Homo sapiens IL1RAP, Interleukin-1 receptor accessory protein (entries 1 to 155 of 310)

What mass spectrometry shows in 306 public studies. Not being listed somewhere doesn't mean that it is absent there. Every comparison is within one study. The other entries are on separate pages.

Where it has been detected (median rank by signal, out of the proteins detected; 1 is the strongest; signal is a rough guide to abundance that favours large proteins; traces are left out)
- IVF culture medium | rank 58 of 90 (1 study)
- amniotic fluid | rank 320 of 1700 (2 studies, 160 to 490)
- follicular fluid | rank 320 of 980 (1 study)
- bile | rank 490 of 2000 (2 studies, 440 to 540)
- surgical drain fluid | rank 450 of 1700 (1 study)
- blood plasma | rank 270 of 530 (17 studies, middle half 240 to 300)
- blood serum | rank 270 of 450 (11 studies, middle half 220 to 300)
- pancreatic β-like cell spheroids | rank 660 of 2400 (1 study)
- OMM2.3 cells | rank 860 of 3300 (1 study)
- drain fluid | rank 620 of 1500 (1 study)
- MEL202 R625G-DEG cells | rank 1400 of 7900 (1 study)
- A673 cells | rank 1400 of 5900 (2 studies, 600 to 2200)
- urine | rank 780 of 1700 (8 studies, middle half 680 to 930)
- cerebrospinal fluid | rank 660 of 1200 (6 studies, 360 to 880)
- Calu-3 cells | rank 1700 of 7400 (2 studies, 1500 to 1800)
- TEX cells | rank 1700 of 6800 (1 study)
- SK-MEL-28 cells | rank 1700 of 7000 (2 studies, 1500 to 2000)
- pleura | rank 1600 of 5500 (1 study)
- Calu-3 cells (Homo sapiens with Severe acute respiratory syndrome coronavirus 2) | rank 1800 of 7400 (3 studies, 1800 to 1900)
- outer annulus fibrosus | rank 830 of 1500 (1 study)
- N/TERT-1 keratinocytes | rank 1900 of 6900 (1 study)
- brain | rank 1600 of 4900 (2 studies, 450 to 2800)
- KYSE-270 cells | rank 2100 of 8300 (1 study)
- differentiated neural progenitor cells | rank 1800 of 5900 (1 study)
- SNU-387 cells | rank 1900 of 6300 (2 studies, 660 to 3100)
- NCI-H1568 cells | rank 2100 of 7200 (1 study)
- MUTZ-3 cells | rank 1600 of 4200 (1 study)
- HBLAK cells | rank 1200 of 2400 (1 study)
- Hep3B2.1-7 cells | rank 2100 of 6600 (1 study)
- MV4-11 cells | rank 2100 of 6300 (6 studies, 1200 to 2700)
- OMM2.5 cells | rank 1500 of 3400 (1 study)
- LGG275 astrocytoma cells | rank 2000 of 5300 (1 study)
- MelJuSo cells | rank 2300 of 6700 (1 study)
- Ewing sarcoma xenograft tumors (Homo sapiens with Mus musculus) | rank 2100 of 5600 (1 study)
- urothelial cells (Homo sapiens with BK polyomavirus) | rank 2400 of 7500 (1 study)
- CD4+CCR6+ T cells | rank 2000 of 5000 (1 study)
- Huh7 cells | rank 2600 of 7900 (6 studies, 2100 to 3700)
- bronchoalveolar lavage fluid | rank 1700 of 3200 (2 studies, 870 to 2500)
- Huh7 cells (Homo sapiens with SARS coronavirus) | rank 2400 of 6500 (1 study)
- AML cells | rank 2200 of 5400 (2 studies, 1300 to 3100)
- U2OS cells | rank 2600 of 7600 (3 studies, 2400 to 4600)
- Huh7 cells (Homo sapiens with MERS coronavirus) | rank 2500 of 6900 (1 study)
- urothelial cells | rank 2600 of 7500 (1 study)
- dermal fibroblasts | rank 2300 of 5700 (3 studies, 2200 to 4400)
- leukemic stem/progenitor cells | rank 2800 of 7800 (1 study)
- glioma stem cells | rank 3000 of 8500 (2 studies, 2800 to 3200)
- bile duct | rank 2300 of 4600 (1 study)
- WM239A cells | rank 2900 of 7200 (1 study)
- cultured cancer cells | rank 3100 of 8300 (1 study)
- KURAMOCHI cells | rank 2500 of 5100 (1 study)
- HT-1080 cells | rank 3200 of 8500 (2 studies, 2900 to 3600)
- iPSC-derived microglia | rank 2900 of 6700 (2 studies, 2600 to 3200)
- tear fluid | rank 1800 of 2700 (2 studies, 1600 to 2000)
- iPSC-derived macrophages | rank 3000 of 7200 (2 studies, 2000 to 4000)
- GSC456 glioblastoma stem cells | rank 3000 of 7000 (1 study)
- blood neutrophils | rank 1900 of 2800 (3 studies, 1100 to 3000)
- Huh-7 Lunet cells | rank 1900 of 2700 (1 study)
- H441 cells | rank 3200 of 7700 (2 studies, 2600 to 3700)
- Kasumi-1 cells | rank 2500 of 4500 (1 study)
- synovial membrane | rank 3100 of 7000 (1 study)
- AML blasts | rank 2800 of 5800 (2 studies, 2300 to 3200)
- choroid plexus organoids | rank 3000 of 6300 (1 study)
- EOL-1 cells | rank 2900 of 5900 (1 study)
- KBM-7 cells | rank 3300 of 7500 (1 study)
- keratinocytes | rank 2200 of 3300 (1 study)
- MM6 cells | rank 2900 of 5900 (1 study)
- ARPE-19 cells | rank 3400 of 8300 (1 study)
- aortic valve | rank 2300 of 3800 (1 study)
- SK-MEL-239 cells | rank 2600 of 4700 (1 study)
- iPSC-derived astrocytes (Homo sapiens with JC polyomavirus) | rank 3400 of 7600 (1 study)
- Caco-2 cells (Homo sapiens with Severe acute respiratory syndrome coronavirus 2) | rank 3300 of 7400 (1 study)
- HL-60 cells | rank 3000 of 5700 (1 study)
- MOLM-13 cells | rank 3400 of 7600 (2 studies, 3100 to 3800)
- neural stem cells | rank 3600 of 8400 (2 studies, 2500 to 4700)
- Hs 578T cells | rank 3000 of 5800 (1 study)
- SK-MEL-2 cells | rank 3200 of 6600 (1 study)
- Caco-2 cells | rank 3400 of 7400 (1 study)
- MEG-01 cells | rank 3400 of 7300 (2 studies, 2700 to 4200)
- K029A cells | rank 3200 of 6300 (1 study)
- 3D bone model | rank 2300 of 3300 (1 study)
- liver | rank 3200 of 6300 (2 studies, 1900 to 4500)
- PEO1 cells | rank 3200 of 6300 (1 study)
- breast | rank 3500 of 7300 (1 study)
- acute myeloid leukemia cells | rank 2700 of 4300 (1 study)
- melanoma | rank 3600 of 7400 (2 studies, 2500 to 4700)
- Mono-Mac-6 cells | rank 3200 of 6000 (1 study)
- SUM159PT cells | rank 3200 of 5800 (2 studies, 2700 to 3700)
- U937 cells | rank 3500 of 6800 (2 studies, 3200 to 3900)
- iPSC-derived astrocytes | rank 3500 of 6800 (3 studies, 2800 to 4500)
- 451Lu cells | rank 2700 of 4000 (1 study)
- lung | rank 4300 of 9800 (2 studies, 3800 to 4700)
- Huh7 cells (Homo sapiens with Severe acute respiratory syndrome coronavirus 2) | rank 3800 of 7600 (1 study)
- BT-549 cells | rank 3700 of 7200 (2 studies, 3500 to 3900)
- THP-1 cells | rank 3500 of 6100 (3 studies, 3300 to 3900)
- peripheral blood AML blasts | rank 3300 of 5500 (1 study)
- peripheral blood leukocytes | rank 2800 of 4100 (1 study)
- kidney | rank 3500 of 6400 (1 study)
- PL-21 cells | rank 3400 of 5700 (1 study)
- SNU-423 cells | rank 3700 of 6600 (1 study)
- OVCAR-3 cells | rank 4200 of 8700 (2 studies, 3400 to 5100)
- induced hepatocytes | rank 3500 of 5900 (1 study)
- carotid atherosclerotic plaque | rank 3100 of 4400 (1 study)
- placenta barrier model | rank 3900 of 7000 (1 study)
- HepG2 cells | rank 4100 of 7800 (11 studies, middle half 3200 to 4400)
- peripheral blood leukemia cells | rank 3500 of 5600 (3 studies, 3200 to 3700)
- OCI-AML2 cells | rank 3700 of 6100 (1 study)
- skin | rank 3400 of 5100 (2 studies, 3000 to 3700)
- PLB-985 cells | rank 3700 of 5900 (1 study)
- HEK293 cells | rank 4500 of 8900 (3 studies, 4400 to 7500)
- LNCaP AI cells | rank 4000 of 6700 (1 study)
- Ewing sarcoma cells | rank 4100 of 7300 (1 study)
- MM1 cells | rank 3800 of 5900 (1 study)
- LNCaP cells | rank 4700 of 8800 (1 study)
- PC-3 cells | rank 4500 of 8300 (2 studies, 4400 to 4700)
- iPSC-derived cardiomyocytes | rank 4600 of 8500 (2 studies, 2100 to 7100)
- KG-1a cells | rank 3900 of 6000 (1 study)
- fibroblasts | rank 4400 of 7600 (1 study)
- lymphoma cell lines | rank 4800 of 9100 (1 study)
- esophagus | rank 3900 of 6000 (1 study)
- NB4 cells | rank 3900 of 6000 (1 study)
- CD4+ T cells | rank 4400 of 7700 (1 study)
- MDA-MB-231 cells | rank 4300 of 7000 (5 studies, 2100 to 5800)
- metastatic pancreatic ductal adenocarcinoma tumor | rank 4200 of 7000 (1 study)
- cultured breast cell line | rank 4400 of 6900 (1 study)
- OPM-2 cells | rank 4700 of 8100 (1 study)
- skin organoid epidermis | rank 4400 of 7100 (1 study)
- cholangiocytes | rank 4600 of 7500 (1 study)
- liver spheroids | rank 4100 of 5900 (1 study)
- pancreatic tumor | rank 4800 of 8200 (2 studies, 3600 to 6100)
- SU.86.86 cells | rank 4800 of 7900 (1 study)
- U1 cells (Homo sapiens with Human immunodeficiency virus 1) | rank 4400 of 6400 (1 study)
- SNU-C5 cells (Homo sapiens with Escherichia coli) | rank 5200 of 9100 (1 study)
- SNU-C5 cells | rank 4900 of 8000 (1 study)
- prefrontal cortex | rank 5100 of 8500 (1 study)
- BT-20 cells | rank 5000 of 8100 (1 study)
- microglia | rank 4800 of 7200 (1 study)
- SW620 cells | rank 4600 of 6800 (1 study)
- NCI-H929 cells | rank 5300 of 8500 (1 study)
- 293T cells | rank 5000 of 7600 (1 study)
- 293T cells (Homo sapiens with Severe acute respiratory syndrome coronavirus 2) | rank 5000 of 7600 (1 study)
- NCI-H1975 cells | rank 5200 of 7900 (1 study)
- ovarian tumor | rank 5500 of 8900 (1 study)
- renal proximal tubular epithelial cells (Homo sapiens with BK polyomavirus) | rank 5100 of 7500 (1 study)
- MDA-MB-468 cells | rank 6200 of 11000 (1 study)
- renal proximal tubular epithelial cells | rank 5200 of 7500 (1 study)
- Merkel cell carcinoma xenograft tumor (Homo sapiens with Mus musculus) | rank 6200 of 11000 (1 study)
- 1321N1 cells | rank 6300 of 11000 (1 study)
- mobilized peripheral blood CD34+ cells | rank 5700 of 8300 (1 study)
- lentoid bodies | rank 5800 of 8700 (1 study)
- A375 cells | rank 5900 of 8600 (2 studies, 5500 to 6300)
- NCI-H660 cells | rank 6200 of 9500 (1 study)
- head and neck squamous cell carcinoma tumor | rank 6300 of 9200 (1 study)
- HCT116 cells | rank 6900 of 11000 (1 study)
- LS180 cells | rank 7600 of 11000 (1 study)

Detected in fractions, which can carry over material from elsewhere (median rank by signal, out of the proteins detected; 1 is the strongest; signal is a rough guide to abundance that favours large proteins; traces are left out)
- THP-1 cells, cell surface | rank 26 of 540 (1 study)